**Saccharomyces cerevisiae NSR1 Nuclear localization sequence-binding protein**

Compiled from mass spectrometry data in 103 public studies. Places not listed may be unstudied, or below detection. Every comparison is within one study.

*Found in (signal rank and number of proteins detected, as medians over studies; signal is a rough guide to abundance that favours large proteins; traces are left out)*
- cultured cells [rank 330 of 2900 (88 studies, middle half 220 to 520)]
- colonies [rank 620 of 2500 (1 study)]
- meiotic cells [rank 740 of 2600 (1 study)]

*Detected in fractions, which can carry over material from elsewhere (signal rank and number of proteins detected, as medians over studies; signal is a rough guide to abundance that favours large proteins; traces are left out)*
- cultured cells, pellet fraction (high molecular weight complexes) [rank 37 of 830 (1 study)]
- cultured cells, nucleus [rank 130 of 3400 (2 studies, 42 to 210)]
- cultured cells, 24,000 g pellet [rank 150 of 3400 (1 study)]
- cultured cells, 12,000 g pellet [rank 160 of 3600 (1 study)]
- cultured cells, insoluble fraction [rank 150 of 3000 (2 studies, 150 to 160)]
- cultured cells, 78,000 g pellet [rank 170 of 2800 (1 study)]
- cultured cells, chromatin [rank 240 of 4300 (2 studies, 97 to 380)]
- cultured cells, 6,000 g pellet [rank 230 of 4000 (1 study)]
- cultured cells, ribosomes [rank 180 of 1900 (1 study)]
- cultured cells, 1,000 g pellet [rank 270 of 3900 (1 study)]
- cultured cells, soluble fraction [rank 210 of 2200 (4 studies, 170 to 490)]
- cultured cells, ER membranes, Rtn1 immunoisolation [rank 190 of 1600 (1 study)]
- cultured cells, cytosol [rank 270 of 2600 (1 study)]
- cultured cells, 3,000 g pellet [rank 350 of 3900 (1 study)]
- cultured cells, crude membranes [rank 340 of 3500 (1 study)]
- cultured cells, carbonate-washed membranes [rank 370 of 2900 (1 study)]
- cultured cells, mitochondria [rank 450 of 3500 (2 studies, 130 to 770)]
- cultured cells, vacuoles [rank 440 of 2000 (2 studies, 350 to 520)]

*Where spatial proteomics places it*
- nucleus [yeast cells]

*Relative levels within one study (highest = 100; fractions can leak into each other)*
- fractions of cultured cells: ER membranes, Rtn1 immunoisolation 100, whole 66, carbonate-washed membranes 32, crude membranes 30
- fractions of cultured cells: 24,000 g pellet 100, 78,000 g pellet 88, 12,000 g pellet 74, 1,000 g pellet 59, down to 3,000 g pellet 44

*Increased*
- Saccharomyces cerevisiae cells | 30 min recovery vs YPE growth, wild type | 1.5-fold (n=3)
- Saccharomyces cerevisiae cells | 2 h recovery vs YPE growth, wild type | 1.9-fold (n=3)
- Saccharomyces cerevisiae BY4741 cells grown in YPD | tif51A-3 eIF5A mutant vs wild-type, both at 25°C | 2.2-fold (n=3)

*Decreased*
- wild-type Saccharomyces cerevisiae cells grown in SCD medium | tunicamycin (4 h) vs untreated | 2.6-fold (n=4)
- wild-type Saccharomyces cerevisiae cells grown in SCD medium | rpn4 deletion vs wild type, both untreated | 1.8-fold (n=4)
- wild-type Saccharomyces cerevisiae cells grown in SCD medium | tunicamycin (4 h) vs untreated, in rpn4 deletion cells | 1.7-fold (n=4)
- Saccharomyces cerevisiae chemostat cultures at dilution rate 0.2 per hour | nitrogen limitation (C/N 30) vs carbon limitation | 2.4-fold (n=2)
- Saccharomyces cerevisiae chemostat cultures at dilution rate 0.2 per hour | nitrogen limitation (C/N 50) vs carbon limitation | 2.9-fold (n=2)
- Saccharomyces cerevisiae chemostat cultures at dilution rate 0.2 per hour | nitrogen limitation (C/N 115) vs carbon limitation | 2.5-fold (n=2)
- Saccharomyces cerevisiae cells grown in synthetic complete glucose medium | ups1Δ vs wild type | 1.5-fold (n=4)
- Saccharomyces cerevisiae cells | 37 °C for 60 min vs 25 °C, wild type | 1.5-fold (n=3)
- Saccharomyces cerevisiae cells | 37 °C for 60 min vs 25 °C, Hsf1-depleted Msn2/4-deleted cells | 1.8-fold (n=3)
- Saccharomyces cerevisiae anchor-away strain cells | 42 °C for 30 min vs 25 °C, Hsf1-depleted Msn2/4-deleted cells | 1.8-fold (n=3)
- diploid SK1 budding yeast cells | 10 h vs 0 h in sporulation medium | 1.8-fold (n=3)
- clarified lysate of Saccharomyces cerevisiae BY4742 cells from log-phase culture | desiccated and rehydrated soluble fraction vs total lysate | 8.4-fold (n=3)
- whole-cell homogenate of Saccharomyces cerevisiae (strain SSY122) cells grown in SCD medium | 8 mM DTT (2 h) vs untreated | 1.7-fold (n=3)
- whole-cell homogenate of Saccharomyces cerevisiae (strain SSY122) cells grown in SCD medium | 2 ug/ml tunicamycin (3 h) vs untreated | 1.8-fold (n=3)
- Saccharomyces cerevisiae cells | ethanol vs glucose as carbon source, wild type | 3.4-fold (n=4)

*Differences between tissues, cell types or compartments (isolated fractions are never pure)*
- high-speed sedimentation fractions of cross-linked lysate of Saccharomyces cerevisiae cells expressing Myc-tagged Tpk3 | pellet vs supernatant fraction, unstressed | 16-fold higher (n=3)
- Saccharomyces cerevisiae cells expressing Elo3 bait grown in SCD complete medium | Elo3-isolated ER membranes vs whole cell lysate | 4.3-fold lower (n=3)
- Saccharomyces cerevisiae cells expressing Rtn1 bait grown in SCD complete medium | Rtn1-isolated ER membranes vs whole cell lysate | 4.4-fold lower (n=3)

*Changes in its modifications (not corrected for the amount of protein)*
- S127 phosphorylation (P27476): Saccharomyces cerevisiae wild-type cells grown in synthetic dextrose complete medium | nitrogen starvation vs exponential growth, wild type | 13-fold lower (n=6)
- S127 phosphorylation (P27476): Saccharomyces cerevisiae BY4741 cells | starvation vs exponential growth | quantified only in Exponential (n=2)
- S129 phosphorylation (P27476): Saccharomyces cerevisiae wild-type cells grown in synthetic dextrose complete medium | nitrogen starvation vs exponential growth, wild type | 4.7-fold lower (n=6)
- S129 phosphorylation (P27476): Saccharomyces cerevisiae BY4741 cells | starvation vs exponential growth | quantified only in Exponential (n=2)
- S131 phosphorylation (P27476): Saccharomyces cerevisiae wild-type cells grown in synthetic dextrose complete medium | nitrogen starvation vs exponential growth, wild type | 2.2-fold lower (n=6)
- S388 phosphorylation (P27476): Saccharomyces cerevisiae cells grown in synthetic dextrose complete medium | rapamycin for 1 h vs untreated, in npr1 deletion cells | 3.2-fold lower (n=3)
- S388 phosphorylation (P27476): Saccharomyces cerevisiae wild-type cells grown in synthetic dextrose complete medium | nitrogen starvation vs exponential growth, wild type | 6.7-fold lower (n=6)
- S405 phosphorylation (P27476): Saccharomyces cerevisiae cells grown in synthetic dextrose complete medium | rapamycin for 1 h vs untreated, in npr1 deletion cells | 2-fold lower (n=3)
- S405 phosphorylation (P27476): Saccharomyces cerevisiae wild-type cells grown in synthetic dextrose complete medium | nitrogen starvation vs exponential growth, wild type | 1.7-fold lower (n=6)
- S405 phosphorylation (P27476): Saccharomyces cerevisiae BY4741 cells | starvation vs exponential growth | 3.3-fold higher (n=2)
- S409 phosphorylation (P27476): Saccharomyces cerevisiae cells grown in synthetic dextrose complete medium | rapamycin for 1 h vs untreated, in npr1 deletion cells | 2.4-fold lower (n=3)
- S90 phosphorylation (P27476): W303 Saccharomyces cerevisiae cells synchronized in G1 with alpha factor and released | nocodazole mitotic arrest (90 min) vs early S-phase (30 min) after release from G1 | 1.4-fold higher (n=3)
- S91 phosphorylation (P27476): W303 Saccharomyces cerevisiae cells synchronized in G1 with alpha factor and released | nocodazole mitotic arrest (90 min) vs early S-phase (30 min) after release from G1 | 1.6-fold higher (n=3)
- S96 phosphorylation (P27476): W303 Saccharomyces cerevisiae cells synchronized in G1 with alpha factor and released | nocodazole mitotic arrest (90 min) vs early S-phase (30 min) after release from G1 | 1.7-fold higher (n=3)
- S97 phosphorylation (P27476): W303 Saccharomyces cerevisiae cells synchronized in G1 with alpha factor and released | nocodazole mitotic arrest (90 min) vs early S-phase (30 min) after release from G1 | 1.5-fold higher (n=3)
- T412 phosphorylation (P27476): Saccharomyces cerevisiae BY4741 cells | starvation vs exponential growth | 14-fold higher (n=2)